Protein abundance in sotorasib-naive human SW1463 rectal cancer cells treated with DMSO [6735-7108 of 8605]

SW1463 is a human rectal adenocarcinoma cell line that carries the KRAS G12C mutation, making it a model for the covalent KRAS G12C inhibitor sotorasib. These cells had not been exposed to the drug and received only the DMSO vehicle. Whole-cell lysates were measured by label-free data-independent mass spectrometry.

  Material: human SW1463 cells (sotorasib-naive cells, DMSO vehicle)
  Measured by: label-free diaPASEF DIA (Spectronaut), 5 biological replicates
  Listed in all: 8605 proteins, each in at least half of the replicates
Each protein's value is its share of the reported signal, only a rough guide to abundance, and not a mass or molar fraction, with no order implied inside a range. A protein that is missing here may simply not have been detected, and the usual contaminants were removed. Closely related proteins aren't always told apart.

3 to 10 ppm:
  ABCC10 ATP-binding cassette sub-family C member 10 [Q5T3U5]
  ABCC2 ATP-binding cassette sub-family C member 2 [Q92887]
  ABCD1 ATP-binding cassette sub-family D member 1 [P33897]
  ABCG2 Broad substrate specificity ATP-binding cassette transporter ABCG2 [Q9UNQ0]
  ABHD5 1-acylglycerol-3-phosphate O-acyltransferase ABHD5 [Q8WTS1]
  ABITRAM Protein Abitram [Q9NX38]
  ABL2 Tyrosine-protein kinase ABL2 [P42684]
  ABLIM2 Actin-binding LIM protein 2 [Q6H8Q1]
  ACAP3 Arf-GAP with coiled-coil, ANK repeat and PH domain-containing protein 3 [Q96P50]
  ACD Adrenocortical dysplasia protein homolog [Q96AP0]
  ACVR1B Activin receptor type-1B [P36896]
  ADGRG6 Adhesion G-protein coupled receptor G6 [Q86SQ4]
  AKAP13 A-kinase anchor protein 13 [Q12802]
  AKR1C2 Aldo-keto reductase family 1 member C2 [P52895]
  ALDH3B1 Aldehyde dehydrogenase family 3 member B1 [P43353]
  ALKBH1 Nucleic acid dioxygenase ALKBH1 [Q13686]
  ALS2 Alsin [Q96Q42]
  AMMECR1L AMMECR1-like protein [Q6DCA0]
  AMPD3 AMP deaminase 3 [Q01432]
  ANGEL1 Protein angel homolog 1 [Q9UNK9]
  ANKRD11 Ankyrin repeat domain-containing protein 11 [Q6UB99]
  ANKRD40 Ankyrin repeat domain-containing protein 40 [Q6AI12]
  AP4E1 AP-4 complex subunit epsilon-1 [Q9UPM8]
  AP4S1 AP-4 complex subunit sigma-1 [Q9Y587]
  AP5B1 AP-5 complex subunit beta-1 [Q2VPB7]
  APBA3 Amyloid-beta A4 precursor protein-binding family A member 3 [O96018]
  APOL2 Apolipoprotein L2 [Q9BQE5]
  ARHGAP21 Rho GTPase activating protein 21 [A0A805TBS0]
  ARL6IP6 ADP ribosylation factor like GTPase 6 interacting protein 6 [A0A8I5KQ30]
  ARMC9 LisH domain-containing protein ARMC9 [Q7Z3E5]
  ASTE1 Single-strand DNA endonuclease ASTE1 [Q2TB18]
  ATF6B Cyclic AMP-dependent transcription factor ATF-6 beta [Q99941]
  ATP8A1 Phospholipid-transporting ATPase IA [Q9Y2Q0]
  ATP9B Probable phospholipid-transporting ATPase IIB [O43861]
  BACH1 Transcription regulator protein BACH1 [O14867]
  BAG3 BAG family molecular chaperone regulator 3 [O95817]
  BBX HMG box transcription factor BBX [Q8WY36]
  BCKDK Branched-chain alpha-ketoacid dehydrogenase kinase [O14874]
  BICD1 Protein bicaudal D homolog 1 [Q96G01]
  BTBD10 BTB/POZ domain-containing protein 10 [Q9BSF8]
  C18orf21 UPF0711 protein C18orf21 [Q32NC0]
  C19orf12 Protein C19orf12 [Q9NSK7]
  C1GALT1C1 C1GALT1-specific chaperone 1 [Q96EU7]
  C2CD2 C2 domain-containing protein 2 [Q9Y426]
  C4A Complement C4-A [P0C0L4]
  C5orf22 UPF0489 protein C5orf22 [Q49AR2]
  CABIN1 Calcineurin-binding protein cabin-1 [Q9Y6J0]
  CACHD1 VWFA and cache domain-containing protein 1 [Q5VU97]
  CAP2 Adenylyl cyclase-associated protein 2 [P40123]
  CASTOR2 Cytosolic arginine sensor for mTORC1 subunit 2 [A6NHX0]
  CAVIN1 Caveolae-associated protein 1 [Q6NZI2]
  CBX4 E3 SUMO-protein ligase CBX4 [O00257]
  CD74 HLA class II histocompatibility antigen gamma chain [P04233]
  CDC45 Cell division control protein 45 homolog [O75419]
  CDC7 Cell division cycle 7-related protein kinase [O00311]
  CEACAM1 Cell adhesion molecule CEACAM1 [P13688]
  CEP170 Centrosomal protein of 170 kDa [Q5SW79]
  CEP192 Centrosomal protein of 192 kDa [Q8TEP8]
  CEP76 Centrosomal protein of 76 kDa [Q8TAP6]
  CFAP410 Cilia- and flagella-associated protein 410 [O43822]
  CKS1B Cyclin-dependent kinases regulatory subunit 1 [P61024]
  CLDN4 Claudin-4 [O14493]
  CLEC16A Protein CLEC16A [Q2KHT3]
  CLK2 Dual specificity protein kinase CLK2 [P49760]
  CLSTN1 Calsyntenin-1 [O94985]
  CLU Clusterin [P10909]
  CNOT6 CCR4-NOT transcription complex subunit 6 [Q9ULM6]
  CNPY4 Protein canopy homolog 4 [Q8N129]
  COL18A1 Collagen alpha-1(XVIII) chain [P39060]
  COMMD6 COMM domain-containing protein 6 [Q7Z4G1]
  CPLX1 Complexin-1 [O14810]
  CRACD Capping protein-inhibiting regulator of actin dynamics [Q6ZU35]
  CRCP DNA-directed RNA polymerase III subunit RPC9 [O75575]
  CREBBP CREB-binding protein [Q92793]
  CST4 Cystatin-S [P01036]
  CTDSPL2 CTD small phosphatase-like protein 2 [Q05D32]
  CWF19L2 CWF19-like protein 2 [Q2TBE0]
  CYP27C1 Cytochrome P450 27C1 [Q4G0S4]
  CYTH1 Cytohesin-1 [Q15438]
  DCAF5 DDB1- and CUL4-associated factor 5 [Q96JK2]
  DCUN1D4 DCN1-like protein 4 [Q92564]
  DDX11 ATP-dependent DNA helicase DDX11 [Q96FC9]
  DDX60 Probable ATP-dependent RNA helicase DDX60 [Q8IY21]
  DEGS1 Sphingolipid delta(4)-desaturase DES1 [O15121]
  DGKE Diacylglycerol kinase epsilon [P52429]
  DHX58 ATP-dependent RNA helicase DHX58 [Q96C10]
  DNA2 DNA replication ATP-dependent helicase/nuclease DNA2 [P51530]
  DNAJB2 DnaJ homolog subfamily B member 2 [P25686]
  DNAJC16 DnaJ homolog subfamily C member 16 [Q9Y2G8]
  DUSP11 RNA/RNP complex-1-interacting phosphatase [O75319]
  EEF1AKMT2 EEF1A lysine methyltransferase 2 [Q5JPI9]
  EIF2AK3 Eukaryotic translation initiation factor 2-alpha kinase 3 [Q9NZJ5]
  EIF4ENIF1 Eukaryotic translation initiation factor 4E transporter [Q9NRA8]
  ERVK3-1 Endogenous retrovirus group K3 member 1 [B3KNS4]
  ETFRF1 Electron transfer flavoprotein regulatory factor 1 [Q6IPR1]
  ETV6 Transcription factor ETV6 [P41212]
  EVI5 Ecotropic viral integration site 5 protein homolog [O60447]
  F2RL1 Proteinase-activated receptor 2 [P55085]
  FAM83G Protein FAM83G [A6ND36]
  FANCA Fanconi anemia group A protein [O15360]
  FBRSL1 Fibrosin like 1 [A0A3B3IRR3]
  FBXL12 F-box/LRR-repeat protein 12 [Q9NXK8]
  FBXL16 F-box/LRR-repeat protein 16 [Q8N461]
  FBXO11 F-box only protein 11 [Q86XK2]
  FBXO28 F-box only protein 28 [Q9NVF7]
  FBXO33 F-box only protein 33 [Q7Z6M2]
  FBXO42 F-box only protein 42 [Q6P3S6]
  FGFR1OP2 FGFR1 oncogene partner 2 [Q9NVK5]
  FHIT Bis(5'-adenosyl)-triphosphatase [P49789]
  FHL3 Four and a half LIM domains protein 3 [Q13643]
  FIRRM FIGNL1-interacting regulator of recombination and mitosis [Q9NSG2]
  FNBP1 Formin-binding protein 1 [Q96RU3]
  GCNT2 N-acetyllactosaminide beta-1,6-N-acetylglucosaminyl-transferase [Q8N0V5]
  GFPT2 Glutamine--fructose-6-phosphate aminotransferase [isomerizing] 2 [O94808]
  GGA2 ADP-ribosylation factor-binding protein GGA2 [Q9UJY4]
  GOLT1A Vesicle transport protein GOT1A [Q6ZVE7]
  GPBP1 Vasculin [Q86WP2]
  GPSM2 G-protein-signaling modulator 2 [P81274]
  GPX4 Phospholipid hydroperoxide glutathione peroxidase GPX4 [P36969]
  GRK6 G protein-coupled receptor kinase 6 [P43250]
  HAUS8 HAUS augmin-like complex subunit 8 [Q9BT25]
  HCFC2 Host cell factor 2 [Q9Y5Z7]
  HECA Headcase protein homolog [Q9UBI9]
  HERC1 Probable E3 ubiquitin-protein ligase HERC1 [Q15751]
  HEXD Hexosaminidase D [Q8WVB3]
  HMGN4 High mobility group nucleosome-binding domain-containing protein 4 [O00479]
  HMGXB4 HMG domain-containing protein 4 [Q9UGU5]
  HSPA12A Heat shock 70 kDa protein 12A [O43301]
  HSPG2 Basement membrane-specific heparan sulfate proteoglycan core protein [P98160]
  IFIH1 Interferon-induced helicase C domain-containing protein 1 [Q9BYX4]
  IFT20 Intraflagellar transport protein 20 homolog [Q8IY31]
  IFT46 Intraflagellar transport protein 46 homolog [Q9NQC8]
  IL6ST Interleukin-6 receptor subunit beta [P40189]
  ILRUN Protein ILRUN [Q9H6K1]
  IQCM IQ domain-containing protein M [A0A1B0GVH7]
  IQSEC1 IQ motif and SEC7 domain-containing protein 1 [Q6DN90]
  ITSN1 Intersectin-1 [Q15811]
  JADE3 Protein Jade-3 [Q92613]
  JOSD2 Josephin-2 [Q8TAC2]
  JRKL Jerky protein homolog-like [Q9Y4A0]
  KANSL3 KAT8 regulatory NSL complex subunit 3 [Q9P2N6]
  KATNIP Katanin-interacting protein [O60303]
  KBTBD2 Kelch repeat and BTB domain-containing protein 2 [Q8IY47]
  KBTBD7 Kelch repeat and BTB domain-containing protein 7 [Q8WVZ9]
  KCTD18 BTB/POZ domain-containing protein KCTD18 [Q6PI47]
  KDM4B Lysine-specific demethylase 4B [O94953]
  KIAA1191 Putative monooxygenase p33MONOX [Q96A73]
  KIF14 Kinesin-like protein KIF14 [Q15058]
  KLHDC10 Kelch domain-containing protein 10 [Q6PID8]
  KLHL11 Kelch-like protein 11 [Q9NVR0]
  KLHL21 Kelch-like protein 21 [Q9UJP4]
  KLK10 Kallikrein-10 [O43240]
  KPNA5 Importin subunit alpha [A0A8V8TL88]
  LGALS2 Galectin-2 [P05162]
  LIN54 Protein lin-54 homolog [Q6MZP7]
  LIN9 Protein lin-9 homolog [Q5TKA1]
  LIPE Hormone-sensitive lipase [Q05469]
  LIPT2 Octanoyl-[acyl-carrier-protein]:protein N-octanoyltransferase LIPT2, mitochondrial [A6NK58]
  LNX1 E3 ubiquitin-protein ligase LNX [Q8TBB1]
  LRRC41 Leucine-rich repeat-containing protein 41 [Q15345]
  MAP2 Microtubule-associated protein 2 [P11137]
  MAP3K2 Mitogen-activated protein kinase kinase kinase 2 [Q9Y2U5]
  MAP7D2 MAP7 domain-containing protein 2 [Q96T17]
  MARCHF6 E3 ubiquitin-protein ligase MARCHF6 [O60337]
  MARF1 Meiosis regulator and mRNA stability factor 1 [Q9Y4F3]
  MBD4 Methyl-CpG-binding domain protein 4 [O95243]
  MCOLN1 Mucolipin-1 [Q9GZU1]
  MELTF Melanotransferrin [P08582]
  MEX3C RNA-binding E3 ubiquitin-protein ligase MEX3C [Q5U5Q3]
  MIS12 Protein MIS12 homolog [Q9H081]
  MIS18BP1 Mis18-binding protein 1 [Q6P0N0]
  MKRN1 E3 ubiquitin-protein ligase makorin-1 [Q9UHC7]
  MMP15 Matrix metalloproteinase-15 [P51511]
  MOSPD1 Motile sperm domain-containing protein 1 [Q9UJG1]
  MSL3 MSL complex subunit 3 [Q8N5Y2]
  MSRB2 Methionine-R-sulfoxide reductase B2, mitochondrial [Q9Y3D2]
  MTARC1 Mitochondrial amidoxime-reducing component 1 [Q5VT66]
  MTF2 Metal-response element-binding transcription factor 2 [Q9Y483]
  MTMR9 Myotubularin-related protein 9 [Q96QG7]
  NAGPA N-acetylglucosamine-1-phosphodiester alpha-N-acetylglucosaminidase [Q9UK23]
  NCAPH2 Condensin-2 complex subunit H2 [Q6IBW4]
  NCOA6 Nuclear receptor coactivator 6 [Q14686]
  NECTIN3 Nectin-3 [Q9NQS3]
  NEIL2 Endonuclease 8-like 2 [Q969S2]
  NEK6 Serine/threonine-protein kinase Nek6 [Q9HC98]
  NFAT5 Nuclear factor of activated T-cells 5 [O94916]
  NFATC2IP NFATC2-interacting protein [Q8NCF5]
  NFYA Nuclear transcription factor Y subunit alpha [P23511]
  NGEF Ephexin-1 [Q8N5V2]
  NHSL1 NHS-like protein 1 [Q5SYE7]
  NIN Ninein [Q8N4C6]
  NLRP2 NACHT, LRR and PYD domains-containing protein 2 [Q9NX02]
  NR2C1 Nuclear receptor subfamily 2 group C member 1 [P13056]
  NSD1 Histone-lysine N-methyltransferase, H3 lysine-36 specific [Q96L73]
  NSUN3 tRNA (cytosine(34)-C(5))-methyltransferase, mitochondrial [Q9H649]
  NUAK2 NUAK family SNF1-like kinase 2 [Q9H093]
  NUDT6 Nucleoside diphosphate-linked moiety X motif 6 [P53370]
  NUSAP1 Nucleolar and spindle-associated protein 1 [Q9BXS6]
  OBSL1 Obscurin-like protein 1 [O75147]
  ODC1 Ornithine decarboxylase [P11926]
  OSBPL7 Oxysterol-binding protein-related protein 7 [Q9BZF2]
  P2RX4 P2X purinoceptor 4 [Q99571]
  PAAT ATPase PAAT [Q9H8K7]
  PAPOLG Poly(A) polymerase gamma [Q9BWT3]
  PARP16 Protein mono-ADP-ribosyltransferase PARP16 [Q8N5Y8]
  PCGF6 Polycomb group RING finger protein 6 [Q9BYE7]
  PDCD7 Programmed cell death protein 7 [Q8N8D1]
  PEX10 Peroxisome biogenesis factor 10 [O60683]
  PEX13 Peroxisomal membrane protein PEX13 [Q92968]
  PEX26 Peroxisome assembly protein 26 [Q7Z412]
  PGM5 Phosphoglucomutase-like protein 5 [Q15124]
  PHACTR2 Phosphatase and actin regulator 2 [O75167]
  PHAF1 Phagosome assembly factor 1 [Q9BSU1]
  PHLDA1 Pleckstrin homology-like domain family A member 1 [Q8WV24]
  PI4KB Phosphatidylinositol 4-kinase beta [Q9UBF8]
  PIGM GPI alpha-1,4-mannosyltransferase I, catalytic subunit [Q9H3S5]
  PIGW Glucosaminyl-phosphatidylinositol-acyltransferase PIGW [Q7Z7B1]
  PIK3AP1 Phosphoinositide 3-kinase adapter protein 1 [Q6ZUJ8]
  PIP5K1B Phosphatidylinositol 4-phosphate 5-kinase type-1 beta [O14986]
  PKMYT1 Membrane-associated tyrosine- and threonine-specific cdc2-inhibitory kinase [Q99640]
  PLA2G15 Lysosomal phospholipase A and acyltransferase [Q8NCC3]
  PLA2G4F Cytosolic phospholipase A2 zeta [Q68DD2]
  PLD1 Phospholipase D1 [Q13393]
  PLPP3 Phospholipid phosphatase 3 [O14495]
  PLXNA2 Plexin-A2 [O75051]
  PNPLA2 Patatin-like phospholipase domain-containing protein 2 [Q96AD5]
  POGK Pogo transposable element with KRAB domain [Q9P215]
  POLK DNA polymerase kappa [Q9UBT6]
  POLR1H DNA-directed RNA polymerase I subunit RPA12 [Q9P1U0]
  POMT1 Protein O-mannosyl-transferase 1 [Q9Y6A1]
  POP5 Ribonuclease P/MRP protein subunit POP5 [Q969H6]
  POT1 Protection of telomeres protein 1 [Q9NUX5]
  PPP1R12C Protein phosphatase 1 regulatory subunit 12C [Q9BZL4]
  PPP1R37 Protein phosphatase 1 regulatory subunit 37 [O75864]
  PRAG1 Inactive tyrosine-protein kinase PRAG1 [Q86YV5]
  PRKRIP1 PRKR-interacting protein 1 [Q9H875]
  PROSER2 Proline and serine-rich protein 2 [Q86WR7]
  PTS 6-pyruvoyl tetrahydrobiopterin synthase [Q03393]
  PUS10 tRNA pseudouridine synthase Pus10 [Q3MIT2]
  PUSL1 tRNA pseudouridine synthase-like 1 [Q8N0Z8]
  QSER1 Glutamine and serine rich 1 [A0A3B3IRW6]
  RAB27A Ras-related protein Rab-27A [P51159]
  RAB34 Ras-related protein Rab-34 [Q9BZG1]
  RAD51 DNA repair protein RAD51 homolog 1 [Q06609]
  RAD54L2 Helicase ARIP4 [Q9Y4B4]
  RALGPS2 Ras-specific guanine nucleotide-releasing factor RalGPS2 [Q86X27]
  RAPH1 Ras-associated and pleckstrin homology domains-containing protein 1 [Q70E73]
  RASL11A Ras-like protein family member 11A [Q6T310]
  RBL1 Retinoblastoma-like protein 1 [P28749]
  RBL2 Retinoblastoma-like protein 2 [Q08999]
  RECQL4 ATP-dependent DNA helicase Q4 [O94761]
  REXO1 RNA exonuclease 1 homolog [Q8N1G1]
  RGL2 Ral guanine nucleotide dissociation stimulator-like 2 [O15211]
  RGPD5 RANBP2-like and GRIP domain-containing protein 5/6 [Q99666]
  RHBDD1 Rhomboid-related protein 4 [Q8TEB9]
  RIN2 Ras and Rab interactor 2 [Q8WYP3]
  RNF11 RING finger protein 11 [Q9Y3C5]
  RPAP2 Putative RNA polymerase II subunit B1 CTD phosphatase RPAP2 [Q8IXW5]
  SACS Sacsin [Q9NZJ4]
  SBF2 Myotubularin-related protein 13 [Q86WG5]
  SELENOO Protein adenylyltransferase SelO, mitochondrial [Q9BVL4]
  SEMA4G Semaphorin-4G [Q9NTN9]
  SEPTIN6 Septin-6 [Q14141]
  SGO2 Shugoshin 2 [Q562F6]
  SH2B1 SH2B adapter protein 1 [Q9NRF2]
  SH2D3A SH2 domain-containing protein 3A [Q9BRG2]
  SH3BP2 SH3 domain-binding protein 2 [P78314]
  SH3D19 SH3 domain containing 19 [A0A0U1RQE4]
  SHB SH2 domain-containing adapter protein B [Q15464]
  SIK3 Serine/threonine-protein kinase SIK3 [Q9Y2K2]
  SIN3B Paired amphipathic helix protein Sin3b [O75182]
  SIRT1 NAD-dependent protein deacetylase sirtuin-1 [Q96EB6]
  SKA3 Spindle and kinetochore-associated protein 3 [Q8IX90]
  SLC1A1 Excitatory amino acid transporter 3 [P43005]
  SLC22A5 Organic cation/carnitine transporter 2 [O76082]
  SLC25A29 Mitochondrial basic amino acids transporter [Q8N8R3]
  SLC25A30 Kidney mitochondrial carrier protein 1 [Q5SVS4]
  SLC25A52/SLC25A51 Mitochondrial nicotinamide adenine dinucleotide transporter SLC25A52 [Q3SY17]
  SLC29A2 Equilibrative nucleoside transporter 2 [Q14542]
  SLC35D1 Nucleotide sugar transporter SLC35D1 [Q9NTN3]
  SLC38A9 Neutral amino acid transporter 9 [Q8NBW4]
  SLC46A1 Proton-coupled folate transporter [Q96NT5]
  SLC50A1 Sugar transporter SWEET1 [Q9BRV3]
  SLC9A1 Sodium/hydrogen exchanger 1 [P19634]
  SLC9A7 Sodium/hydrogen exchanger 7 [Q96T83]
  SMG6 Telomerase-binding protein EST1A [Q86US8]
  SMPD1 Sphingomyelin phosphodiesterase [P17405]
  SMPD3 Sphingomyelin phosphodiesterase 3 [Q9NY59]
  SNX13 Sorting nexin-13 [Q9Y5W8]
  SNX33 Sorting nexin-33 [Q8WV41]
  SP3 Transcription factor Sp3 [Q02447]
  SPDL1 Protein Spindly [Q96EA4]
  SPECC1 Cytospin-B [Q5M775]
  SPHK2 Sphingosine kinase 2 [Q9NRA0]
  SPICE1 Spindle and centriole-associated protein 1 [Q8N0Z3]
  SREBF1 Sterol regulatory element-binding protein 1 [P36956]
  SREBF2 Sterol regulatory element-binding protein 2 [Q12772]
  SRR Serine racemase [Q9GZT4]
  ST6GALNAC1 Alpha-N-acetylgalactosaminide alpha-2,6-sialyltransferase 1 [Q9NSC7]
  STAMBPL1 AMSH-like protease [Q96FJ0]
  STING1 Stimulator of interferon genes protein [Q86WV6]
  STX19 Syntaxin-19 [Q8N4C7]
  SUPT20H Transcription factor SPT20 homolog [Q8NEM7]
  SUPT3H Transcription initiation protein SPT3 homolog [O75486]
  SYT7 Synaptotagmin-7 [O43581]
  SYTL1 Synaptotagmin-like protein 1 [Q8IYJ3]
  TAF3 Transcription initiation factor TFIID subunit 3 [Q5VWG9]
  TANK TRAF family member-associated NF-kappa-B activator [Q92844]
  TATDN2 3'-5' RNA nuclease TATDN2 [Q93075]
  TBC1D10A TBC1 domain family member 10A [Q9BXI6]
  TBCEL Tubulin-specific chaperone cofactor E-like protein [Q5QJ74]
  TCEA2 Transcription elongation factor A protein 2 [Q15560]
  TCEA3 Transcription elongation factor A protein 3 [O75764]
  TCERG1L Transcription elongation regulator 1-like protein [Q5VWI1]
  TCF12 Transcription factor 12 [Q99081]
  TEPSIN TEPSIN adaptor related protein complex 4 accessory protein [A0A1B0GV70]
  TFPT TCF3 fusion partner [P0C1Z6]
  THBS1 Thrombospondin-1 [P07996]
  TIMELESS Protein timeless homolog [Q9UNS1]
  TMC5 Transmembrane channel-like protein 5 [Q6UXY8]
  TMCC1 Transmembrane and coiled-coil domains protein 1 [O94876]
  TMCO3 Transmembrane and coiled-coil domain-containing protein 3 [Q6UWJ1]
  TMEM129 E3 ubiquitin-protein ligase TM129 [A0AVI4]
  TMEM131L Transmembrane protein 131-like [A2VDJ0]
  TMEM222 Transmembrane protein 222 [Q9H0R3]
  TMEM259 Membralin [Q4ZIN3]
  TMEM260 Protein O-mannosyl-transferase TMEM260 [Q9NX78]
  TMEM50A Transmembrane protein 50A [O95807]
  TMEM50B Transmembrane protein 50B [P56557]
  TNRC6A Trinucleotide repeat-containing gene 6A protein [Q8NDV7]
  TPK1 Thiamine pyrophosphokinase 1 [Q9H3S4]
  TRAFD1 TRAF-type zinc finger domain-containing protein 1 [O14545]
  TRAPPC14 Trafficking protein particle complex subunit 14 [Q8WVR3]
  TTC12 Tetratricopeptide repeat protein 12 [Q9H892]
  TTC14 Tetratricopeptide repeat protein 14 [Q96N46]
  TUBB2B Tubulin beta-2B chain [Q9BVA1]
  TXNRD3 Thioredoxin reductase 3 [Q86VQ6]
  TYK2 Non-receptor tyrosine-protein kinase TYK2 [P29597]
  UBE2L6 Ubiquitin/ISG15-conjugating enzyme E2 L6 [O14933]
  UBOX5 RING finger protein 37 [O94941]
  UBTD2 Ubiquitin domain-containing protein 2 [Q8WUN7]
  UCK1 Uridine-cytidine kinase 1 [Q9HA47]
  UGGT2 UDP-glucose:glycoprotein glucosyltransferase 2 [Q9NYU1]
  UNC93A Protein unc-93 homolog A [Q86WB7]
  USF2 Upstream stimulatory factor 2 [Q15853]
  USP20 Ubiquitin carboxyl-terminal hydrolase 20 [Q9Y2K6]
  USP25 Ubiquitin carboxyl-terminal hydrolase 25 [Q9UHP3]
  USP33 Ubiquitin carboxyl-terminal hydrolase 33 [Q8TEY7]
  USP43 Ubiquitin carboxyl-terminal hydrolase 43 [Q70EL4]
  VHL von Hippel-Lindau disease tumor suppressor [P40337]
  VKORC1 Vitamin K epoxide reductase complex subunit 1 [Q9BQB6]
  WDR47 WD repeat-containing protein 47 [O94967]
  WDR83 WD repeat domain-containing protein 83 [Q9BRX9]
  WDSUB1 WD repeat, SAM and U-box domain-containing protein 1 [Q8N9V3]
  WEE1 Wee1-like protein kinase [P30291]
  WRAP53 Telomerase Cajal body protein 1 [Q9BUR4]
  XPR1 Solute carrier family 53 member 1 [Q9UBH6]
  XRCC3 DNA repair protein XRCC3 [O43542]
  YAF2 YY1-associated factor 2 [Q8IY57]
  YJU2B Probable splicing factor YJU2B [P13994]
  ZDHHC21 Palmitoyltransferase ZDHHC21 [Q8IVQ6]
  ZDHHC6 Palmitoyltransferase ZDHHC6 [Q9H6R6]
  ZFP62 Zinc finger protein 62 homolog [Q8NB50]
  ZFYVE27 Protrudin [Q5T4F4]
  ZHX3 Zinc fingers and homeoboxes protein 3 [Q9H4I2]
  ZMAT2 Zinc finger matrin-type protein 2 [Q96NC0]
  ZMYND11 Zinc finger MYND domain-containing protein 11 [Q15326]
  ZNF217 Zinc finger protein 217 [O75362]
  ZNF24 Zinc finger protein 24 [P17028]
  ZNF280C Zinc finger protein 280C [Q8ND82]
  ZNF292 Zinc finger protein 292 [O60281]
  ZNF316 Zinc finger protein 316 [A6NFI3]
  ZNF318 Zinc finger protein 318 [Q5VUA4]
  ZNF91 Zinc finger protein 91 [Q05481]